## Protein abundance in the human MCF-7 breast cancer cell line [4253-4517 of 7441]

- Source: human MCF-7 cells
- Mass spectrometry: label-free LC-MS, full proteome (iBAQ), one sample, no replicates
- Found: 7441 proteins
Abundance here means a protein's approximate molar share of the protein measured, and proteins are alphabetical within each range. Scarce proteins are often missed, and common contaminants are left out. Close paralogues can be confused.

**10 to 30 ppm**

| gene | name |
| --- | --- |
| AAGAB | Alpha- and gamma-adaptin-binding protein p34 |
| ABHD17B | Alpha/beta hydrolase domain-containing protein 17B |
| ABRAXAS1 | BRCA1-A complex subunit Abraxas 1 |
| ACAD10 | Acyl-CoA dehydrogenase family member 10 |
| ACAD8 | Isobutyryl-CoA dehydrogenase, mitochondrial |
| ACADS | Short-chain specific acyl-CoA dehydrogenase, mitochondrial |
| AGPAT3 | 1-acyl-sn-glycerol-3-phosphate acyltransferase gamma |
| AHCYL2 | Adenosylhomocysteinase 3 |
| AKAP13 | A-kinase anchor protein 13 |
| AMDHD2 | N-acetylglucosamine-6-phosphate deacetylase |
| ANAPC2 | Anaphase-promoting complex subunit 2 |
| ANKLE2 | Ankyrin repeat and LEM domain-containing protein 2 |
| AP3M2 | AP-3 complex subunit mu-2 |
| ARHGEF6 | Rho guanine nucleotide exchange factor 6 |
| ARMC9 | LisH domain-containing protein ARMC9 |
| ASCC3 | Activating signal cointegrator 1 complex subunit 3 |
| AURKB | Aurora kinase B |
| B4GALT5 | Beta-1,4-galactosyltransferase 5 |
| BARGIN | Bargin |
| BCAT1 | Branched-chain-amino-acid aminotransferase, cytosolic |
| BRAP | BRCA1-associated protein |
| BRI3BP | BRI3-binding protein |
| BRMS1L | Breast cancer metastasis-suppressor 1-like protein |
| C2orf49 | Ashwin |
| CASC3 | Protein CASC3 |
| CD46 | Membrane cofactor protein |
| CDK8 | Cyclin-dependent kinase 8 |
| CHCHD6 | MICOS complex subunit MIC25 |
| CHMP4C | Charged multivesicular body protein 4c |
| CLMN | Calmin |
| CNOT4 | CCR4-NOT transcription complex subunit 4 |
| CNOT6L | CCR4-NOT transcription complex subunit 6-like |
| CSNK1G3 | Casein kinase I isoform gamma-3 |
| CTSS | Cathepsin S |
| DDC | Aromatic-L-amino-acid decarboxylase |
| DHX33 | ATP-dependent RNA helicase DHX33 |
| DHX37 | Probable ATP-dependent RNA helicase DHX37 |
| DICER1 | Endoribonuclease Dicer |
| DPH5 | Diphthine methyl ester synthase |
| DSCC1 | Sister chromatid cohesion protein DCC1 |
| DXO | Decapping and exoribonuclease protein |
| EED | Polycomb protein EED |
| EHHADH | Peroxisomal bifunctional enzyme |
| EIF4G3 | Eukaryotic translation initiation factor 4 gamma 3 |
| ELOVL1 | Very long chain fatty acid elongase 1 |
| EPHX2 | Bifunctional epoxide hydrolase 2 |
| ERCC2 | General transcription and DNA repair factor IIH helicase subunit XPD |
| ERI1 | 3'-5' exoribonuclease 1 |
| FAM20B | Glycosaminoglycan xylosylkinase |
| FPGT | Fucose-1-phosphate guanylyltransferase |
| GALNS | N-acetylgalactosamine-6-sulfatase |
| GALNT2 | Polypeptide N-acetylgalactosaminyltransferase 2 |
| GDPGP1 | GDP-D-glucose phosphorylase 1 |
| GOLGA1 | Golgin subfamily A member 1 |
| GORAB | RAB6-interacting golgin |
| GRK6 | G protein-coupled receptor kinase 6 |
| GSDMD | Gasdermin-D |
| GSTCD | Glutathione S-transferase C-terminal domain-containing protein |
| HAUS5 | HAUS augmin-like complex subunit 5 |
| HCK | Tyrosine-protein kinase HCK |
| HDAC5 | Histone deacetylase 5 |
| HMBOX1 | Homeobox-containing protein 1 |
| HRAS | GTPase HRas |
| HSPA13 | Heat shock 70 kDa protein 13 |
| IGFBP4 | Insulin-like growth factor-binding protein 4 |
| ING3 | Inhibitor of growth protein 3 |
| INPP5F | Phosphatidylinositide phosphatase SAC2 |
| INTS6L | Integrator complex subunit 6-like |
| IRF9 | Interferon regulatory factor 9 |
| ITGA3 | Integrin alpha-3 |
| JUND | Transcription factor JunD |
| KCTD3 | BTB/POZ domain-containing protein KCTD3 |
| KDM4B | Lysine-specific demethylase 4B |
| KRI1 | Protein KRI1 homolog |
| LACTB | Serine beta-lactamase-like protein LACTB, mitochondrial |
| LENG9 | Leukocyte receptor cluster member 9 |
| LIMD1 | LIM domain-containing protein 1 |
| LRCH4 | Leucine-rich repeat and calponin homology domain-containing protein 4 |
| MAGED1 | Melanoma-associated antigen D1 |
| MAN1A2 | Mannosyl-oligosaccharide 1,2-alpha-mannosidase IB |
| MBTD1 | MBT domain-containing protein 1 |
| MED10 | Mediator of RNA polymerase II transcription subunit 10 |
| MED12 | Mediator of RNA polymerase II transcription subunit 12 |
| MED16 | Mediator of RNA polymerase II transcription subunit 16 |
| MGAT1 | Alpha-1,3-mannosyl-glycoprotein 2-beta-N-acetylglucosaminyltransferase |
| MGAT2 | Alpha-1,6-mannosyl-glycoprotein 2-beta-N-acetylglucosaminyltransferase |
| MKRN1 | E3 ubiquitin-protein ligase makorin-1 |
| MPHOSPH10 | U3 small nucleolar ribonucleoprotein protein MPP10 |
| MSI1 | RNA-binding protein Musashi homolog 1 |
| MSI2 | RNA-binding protein Musashi homolog 2 |
| MTERF4 | Transcription termination factor 4, mitochondrial |
| MTSS2 | Protein MTSS 2 |
| MYO5B | Unconventional myosin-Vb |
| NARF | Nuclear prelamin A recognition factor |
| NDC1 | Nucleoporin NDC1 |
| NFKBIA | NF-kappa-B inhibitor alpha |
| NME7 | Nucleoside diphosphate kinase homolog 7 |
| NRBF2 | Nuclear receptor-binding factor 2 |
| NT5C1A | Cytosolic 5'-nucleotidase 1A |
| NUDT12 | NAD-capped RNA hydrolase NUDT12 |
| NUP85 | Nuclear pore complex protein Nup85 |
| ORC6 | Origin recognition complex subunit 6 |
| OTUD4 | OTU domain-containing protein 4 |
| PCF11 | Pre-mRNA cleavage complex 2 protein Pcf11 |
| PDCL | Phosducin-like protein |
| PDE4DIP | Myomegalin |
| PEX13 | Peroxisomal membrane protein PEX13 |
| PIP4K2A | Phosphatidylinositol 5-phosphate 4-kinase type-2 alpha |
| PIP4P1 | Type 1 phosphatidylinositol 4,5-bisphosphate 4-phosphatase |
| PLEKHA6 | Pleckstrin homology domain-containing family A member 6 |
| PLXDC2 | Plexin domain-containing protein 2 |
| PNKD | Probable thioesterase PNKD |
| PNPLA8 | Calcium-independent phospholipase A2-gamma |
| POLE2 | DNA polymerase epsilon subunit 2 |
| PPIL4 | Peptidyl-prolyl cis-trans isomerase-like 4 |
| PPP1R21 | Protein phosphatase 1 regulatory subunit 21 |
| PRKAR2B | cAMP-dependent protein kinase type II-beta regulatory subunit |
| PRRC2B | Protein PRRC2B |
| RAD54L2 | Helicase ARIP4 |
| RALGAPB | Ral GTPase-activating protein subunit beta |
| RALGPS2 | Ras-specific guanine nucleotide-releasing factor RalGPS2 |
| RASAL3 | RAS protein activator like-3 |
| RBM45 | RNA-binding protein 45 |
| RCC1L | RCC1-like G exchanging factor-like protein |
| RELCH | RAB11-binding protein RELCH |
| RP2 | Protein XRP2 |
| RRN3/RRN3P2 | RNA polymerase I-specific transcription initiation factor RRN3 |
| RTN4IP1 | NAD(P)H oxidoreductase RTN4IP1, mitochondrial |
| RUFY2 | RUN and FYVE domain-containing protein 2 |
| SAFB | Scaffold attachment factor B1 |
| SBF1 | Myotubularin-related protein 5 |
| SCAF4 | SR-related and CTD-associated factor 4 |
| SCCPDH | Saccharopine dehydrogenase-like oxidoreductase |
| SELENOK | Selenoprotein K |
| SETD1A | Histone-lysine N-methyltransferase SETD1A |
| SIRT2 | NAD-dependent protein deacetylase sirtuin-2 |
| SLC12A9 | Solute carrier family 12 member 9 |
| SLC16A3 | Monocarboxylate transporter 4 |
| SLC39A6 | Zinc transporter ZIP6 |
| SMAP2 | Stromal membrane-associated protein 2 |
| SP2 | Transcription factor Sp2 |
| SPRYD7 | SPRY domain-containing protein 7 |
| ST14 | Suppressor of tumorigenicity 14 protein |
| STAG1 | Cohesin subunit SA-1 |
| STK3 | Serine/threonine-protein kinase 3 |
| SYK | Tyrosine-protein kinase SYK |
| SYTL2 |  |
| TAB2 | TGF-beta-activated kinase 1 and MAP3K7-binding protein 2 |
| TERF2 | Telomeric repeat-binding factor 2 |
| TFAP4 | Transcription factor AP-4 |
| TGIF1 | Homeobox protein TGIF1 |
| TJP3 | Tight junction protein ZO-3 |
| TMEM259 | Membralin |
| TMEM41B | Transmembrane protein 41B |
| TMEM59 | Transmembrane protein 59 |
| TMPPE | Transmembrane protein with metallophosphoesterase domain |
| TOMM5 | Mitochondrial import receptor subunit TOM5 homolog |
| TOP3A | DNA topoisomerase 3-alpha |
| TRAPPC10 | Trafficking protein particle complex subunit 10 |
| TRAPPC8 | Trafficking protein particle complex subunit 8 |
| TRMT11 | tRNA (guanine(10)-N(2))-methyltransferase TRMT11 |
| TSC2 | Tuberin |
| TSEN15 | tRNA-splicing endonuclease subunit Sen15 |
| TTC39A | Tetratricopeptide repeat protein 39A |
| TTI2 | TELO2-interacting protein 2 |
| UBE2L6 | Ubiquitin/ISG15-conjugating enzyme E2 L6 |
| UIMC1 | BRCA1-A complex subunit RAP80 |
| ULK3 | Serine/threonine-protein kinase ULK3 |
| URB2 | Unhealthy ribosome biogenesis protein 2 homolog |
| USP48 | Ubiquitin carboxyl-terminal hydrolase 48 |
| YAE1 | Protein YAE1 homolog |
| ZBTB7B | Zinc finger and BTB domain-containing protein 7B |
| ZC3HC1 | Zinc finger C3HC-type protein 1 |
| ZCCHC2 | Zinc finger CCHC domain-containing protein 2 |
| ZFTRAF1 | Zinc finger TRAF-type-containing protein 1 |
| ZNF579 | Zinc finger protein 579 |

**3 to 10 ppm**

| gene name | protein name |
| --- | --- |
| ABCD1 | ATP-binding cassette sub-family D member 1 |
| AFTPH | Aftiphilin |
| AGPAT1 | 1-acyl-sn-glycerol-3-phosphate acyltransferase alpha |
| AKAP9 | A-kinase anchor protein 9 |
| ARHGAP12 | Rho GTPase-activating protein 12 |
| ARHGEF10L | Rho guanine nucleotide exchange factor 10-like protein |
| AUH | Methylglutaconyl-CoA hydratase, mitochondrial |
| BLM | RecQ-like DNA helicase BLM |
| CABLES1 | CDK5 and ABL1 enzyme substrate 1 |
| CANT1 | Soluble calcium-activated nucleotidase 1 |
| CASK | Peripheral plasma membrane protein CASK |
| CASKIN2 | Caskin-2 |
| CCDC9 | Coiled-coil domain-containing protein 9 |
| CD44 | CD44 antigen |
| CTNNA2 | Catenin alpha-2 |
| CUTC | Copper homeostasis protein cutC homolog |
| DDX19B | ATP-dependent RNA helicase DDX19B |
| DDX28 | Probable ATP-dependent RNA helicase DDX28 |
| DDX49 | Probable ATP-dependent RNA helicase DDX49 |
| DLGAP5 | Disks large-associated protein 5 |
| E2F4 | Transcription factor E2F4 |
| EIF4E2 | Eukaryotic translation initiation factor 4E type 2 |
| ERCC6L | DNA excision repair protein ERCC-6-like |
| ESF1 | ESF1 homolog |
| FAR2 | Fatty acyl-CoA reductase 2 |
| GFM2 | Ribosome-releasing factor 2, mitochondrial |
| GNB1L | Guanine nucleotide-binding protein subunit beta-like protein 1 |
| GNL2 | Nucleolar GTP-binding protein 2 |
| HAUS3 | HAUS augmin-like complex subunit 3 |
| HEATR3 | HEAT repeat-containing protein 3 |
| HEATR5B | HEAT repeat-containing protein 5B |
| HIRIP3 | HIRA-interacting protein 3 |
| LIPA | Lysosomal acid lipase/cholesteryl ester hydrolase |
| LTN1 | E3 ubiquitin-protein ligase listerin |
| MAPRE3 | Microtubule-associated protein RP/EB family member 3 |
| MBNL2 | Muscleblind-like protein 2 |
| MDN1 | Midasin |
| MED15 | Mediator of RNA polymerase II transcription subunit 15 |
| MTG1 | Mitochondrial ribosome-associated GTPase 1 |
| MYO5A | Unconventional myosin-Va |
| NAXD | ATP-dependent (S)-NAD(P)H-hydrate dehydratase |
| NDUFAF5 | Arginine-hydroxylase NDUFAF5, mitochondrial |
| NECAP1 | Adaptin ear-binding coat-associated protein 1 |
| NEFM | Neurofilament medium polypeptide |
| NQO2 | Ribosyldihydronicotinamide dehydrogenase [quinone] |
| NUFIP1 | FMR1-interacting protein NUFIP1 |
| NUP37 | Nucleoporin Nup37 |
| OTUD7B | OTU domain-containing protein 7B |
| PDLIM4 | PDZ and LIM domain protein 4 |
| PDZD11 | PDZ domain-containing protein 11 |
| PEX5 | Peroxisomal targeting signal 1 receptor |
| PHLDA3 | Pleckstrin homology-like domain family A member 3 |
| PIAS4 | E3 SUMO-protein ligase PIAS4 |
| PINX1 | PIN2/TERF1-interacting telomerase inhibitor 1 |
| PKN2 | Serine/threonine-protein kinase N2 |
| PLEKHA5 | Pleckstrin homology domain-containing family A member 5 |
| PLS1 | Plastin-1 |
| POLG | DNA polymerase subunit gamma-1 |
| PPP1R37 | Protein phosphatase 1 regulatory subunit 37 |
| PRPF18 | Pre-mRNA-splicing factor 18 |
| RABGGTB | Geranylgeranyl transferase type-2 subunit beta |
| RAD51AP1 | RAD51-associated protein 1 |
| RANBP3 | Ran-binding protein 3 |
| RCL1 | RNA 3'-terminal phosphate cyclase-like protein |
| RCOR2 | REST corepressor 2 |
| RINT1 | RAD50-interacting protein 1 |
| RPTOR | Regulatory-associated protein of mTOR |
| RTL8C/RTL8A/RTL8B | Retrotransposon Gag-like protein 8C |
| SCLY | Selenocysteine lyase |
| SSBP2 | Single-stranded DNA-binding protein 2 |
| STARD7 | StAR-related lipid transfer protein 7, mitochondrial |
| TBC1D24 | TBC1 domain family member 24 |
| THTPA | Thiamine-triphosphatase |
| TLE1 | Transducin-like enhancer protein 1 |
| TMED2 | Transmembrane emp24 domain-containing protein 2 |
| TOE1 | Target of EGR1 protein 1 |
| TOPBP1 | DNA topoisomerase 2-binding protein 1 |
| TSPYL1 | Testis-specific Y-encoded-like protein 1 |
| TTC9 | Tetratricopeptide repeat protein 9A |
| TTYH3 | Protein tweety homolog 3 |
| TULP3 | Tubby-related protein 3 |
| UBE2S | Ubiquitin-conjugating enzyme E2 S |
| VASN | Vasorin |
| VCPIP1 | Deubiquitinating protein VCPIP1 |
| ZC3HAV1L | Zinc finger CCCH-type antiviral protein 1-like |
| ZFYVE16 | Zinc finger FYVE domain-containing protein 16 |
| ZHX2 | Zinc fingers and homeoboxes protein 2 |
| ZNF738 | Zinc finger protein 738 |
| ZNF76 | Zinc finger protein 76 |